UPL6 (E3 ubiquitin-protein ligase UPL6) in Arabidopsis thaliana

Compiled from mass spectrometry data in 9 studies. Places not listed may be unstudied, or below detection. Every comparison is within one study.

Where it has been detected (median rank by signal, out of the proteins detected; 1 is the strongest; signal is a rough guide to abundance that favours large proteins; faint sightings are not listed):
  mature pollen [no. 660 of 3700 (1 study)]
  root [no. 3000 of 6600 (3 studies, 2800 to 4400)]
  whole plant [no. 5400 of 8500 (2 studies, 3900 to 6900)]
  seed [no. 5300 of 7800 (1 study)]

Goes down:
  imbibed (48 h) vs after-ripened seeds, monosomal fraction, in seeds of Arabidopsis thaliana accession Cvi-0: 2.3-fold (n=3)
  light-grown vs dark-grown, in Arabidopsis thaliana cell suspension cultures: quantified only in dark (n=4)
  carbon starvation vs control with carbon, in Arabidopsis thaliana Col-0 plants: 1.6-fold (n=4)
  nitrogen starvation vs control with nitrogen, in atg7 knockout, in Arabidopsis thaliana plants: 1.6-fold (n=4)